== Metronidazole versus placebo: cecal polar metabolites in high-fat-fed 129S1/SvImJ mice ==

129S1/SvImJ mice received metronidazole (1 g/L) or placebo in their drinking water from 6 weeks of age and were fed a 60%-fat diet from 7 to 11 weeks. Metronidazole kills anaerobic bacteria, which make up most of the cecal microbiota. Cecal contents were analysed by hydrophilic-interaction LC-MS in positive ion mode.

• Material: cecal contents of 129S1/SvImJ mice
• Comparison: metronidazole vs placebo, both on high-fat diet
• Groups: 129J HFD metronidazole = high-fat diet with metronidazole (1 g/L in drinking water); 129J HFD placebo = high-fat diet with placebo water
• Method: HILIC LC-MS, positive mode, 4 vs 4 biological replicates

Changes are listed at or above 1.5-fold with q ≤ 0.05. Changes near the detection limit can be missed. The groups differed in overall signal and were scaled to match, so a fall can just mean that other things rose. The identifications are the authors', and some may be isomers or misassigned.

Of 105 compounds compared, 34 were higher and 33 lower in “129J HFD metronidazole” than in “129J HFD placebo”.

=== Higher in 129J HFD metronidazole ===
• CAR 10:0; 1400×
• CAR 14:2; 94×
• CAR 6:0; 64×
• CAR 5:1; 47×
• CAR 12:0; 44×
• 1-Methylnicotinamide; 25×
• CAR 5:0; 18×
• CAR 14:1; 12×
• Putrescine; 12×
• Ornithine; 11×
• CAR 20:4; 6.7×
• GABA; 6.3×
• Creatine; 5.9×
• N6,N6,N6-Trimethyllysine; 5.5×
• CAR 3:0; 5.3×
• Glycine; 5.3×
• CAR 14:0; 4.8×
• Dimethylarginine; 4.6×
• CAR 2:0; 4.1×
• 5-Aminolevulinic acid; 3.9×
• Valine; 3.9×
• NMMA; 3.6×
• Betaine; 3.6×
• cis-3-Hydroxyproline; 3.5×
• Carnitine; 2.7×
• Asparagine; 2.3×
• Isoleucine; 2×

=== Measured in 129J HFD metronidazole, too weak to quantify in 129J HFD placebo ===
• Allantoin; 4/4 replicates
• CAR 12:1; 4/4 replicates
• CAR 10:2; 4/4 replicates
• CAR 8:0; 4/4 replicates
• Pyroglutamic acid; 4/4 replicates
• CAR 9:0; 4/4 replicates
• Cysteine; 4/4 replicates

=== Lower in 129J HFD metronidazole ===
• Urocanic acid; 21×
• Cytosine; 17×
• Deoxycytidine; 15×
• Spermidine; 13×
• Anserine; 12×
• Glutamine; 10×
• Phosphocholine; 7.2×
• Imidazoleacetic acid; 4.8×
• N-Acetylhistamine; 4.3×
• Serotonin; 3.6×
• Histidinol; 3.5×
• Taurine; 3.3×
• Arginine; 3.2×
• Aspartic acid; 3.2×
• CAR 16:0;O; 2.9×
• Histamine; 2.9×
• 3-Dehydroxycarnitine; 2.8×
• Tyrosine; 2.8×
• Adenosine; 2.6×
• CAR 4:0; 2.6×
• Deoxyadenosine; 2.6×
• Proline; 2.6×
• Histidine; 2.4×
• Serine; 1.9×
• Tryptophan; 1.9×
• Methionine; 1.9×
• Glutamic acid; 1.8×
• Citrulline; 1.6×
• Thiamine; 1.6×
• Threonine; 1.6×

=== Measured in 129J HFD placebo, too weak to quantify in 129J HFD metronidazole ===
• Aminoisobutyric acid; 4/4 replicates
• Thymidine; 4/4 replicates
• S-Adenosylmethionine; 4/4 replicates

Medium-chain acylcarnitines rise steeply, especially CAR 10:0, CAR 6:0 and CAR 12:0, along with putrescine, ornithine and GABA. Urocanic acid, cytosine, spermidine and glutamine fall.